**Equus caballus diphosphoinositol-polyphosphate diphosphatase (NUDT4)**

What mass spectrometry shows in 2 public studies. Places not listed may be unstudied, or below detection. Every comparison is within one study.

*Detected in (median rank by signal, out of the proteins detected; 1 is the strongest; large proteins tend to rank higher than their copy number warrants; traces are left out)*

common digital extensor tendon | #1400 of 3800 (1 study)
superficial digital flexor tendon | #1900 of 4600 (1 study)
deep digital flexor tendon | #1900 of 3900 (1 study)
left ventricle | #2800 of 4500 (1 study)
left atrium | #2900 of 4500 (1 study)
right ventricle | #3000 of 4600 (1 study)

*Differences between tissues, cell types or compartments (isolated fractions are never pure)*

Equus caballus | deep digital flexor tendon vs common digital extensor tendon | 1.7× lower (n=19)
Equus caballus | superficial digital flexor tendon vs common digital extensor tendon | 1.6× lower (n=19)